# Aedes aegypti 5569520 (Malate dehydrogenase) [A0A1S4FHF8]

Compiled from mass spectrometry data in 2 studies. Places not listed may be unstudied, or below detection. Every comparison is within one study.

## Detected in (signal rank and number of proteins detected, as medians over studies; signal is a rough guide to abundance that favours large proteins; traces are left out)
* embryo (Aedes aegypti with Wolbachia pipientis) | #38 of 1000 (1 study)
* testis (Aedes aegypti with Wolbachia pipientis) | #200 of 2400 (1 study)
* Aag-2 cells | #590 of 1400 (1 study)
* Aag-2 cells (Aedes aegypti with Chikungunya virus) | #600 of 1300 (1 study)

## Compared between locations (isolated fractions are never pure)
* early embryo vs testis, in Aedes aegypti: 2.6-fold higher (n=3)